Danio rerio si:ch211-153b23.5 (Si:ch211-153b23.5) [E7F569]

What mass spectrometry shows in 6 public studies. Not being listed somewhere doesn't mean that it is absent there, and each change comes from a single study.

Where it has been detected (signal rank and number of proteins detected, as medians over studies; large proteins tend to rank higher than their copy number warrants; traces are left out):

larval trunk  rank 490 of 5700 (1 study)
larva  rank 800 of 6000 (1 study)
sperm  rank 1100 of 4700 (1 study)
embryo  rank 1700 of 7700 (1 study)
liver  rank 1500 of 5200 (1 study)
atrium  rank 3600 of 5300 (1 study)

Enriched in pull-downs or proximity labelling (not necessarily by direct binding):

AHA-labeled (4 mM, 48 h) vs unlabeled control, in BONCAT (DBCO-agarose click) pull-downs from whole zebrafish larvae: 11× (n=3)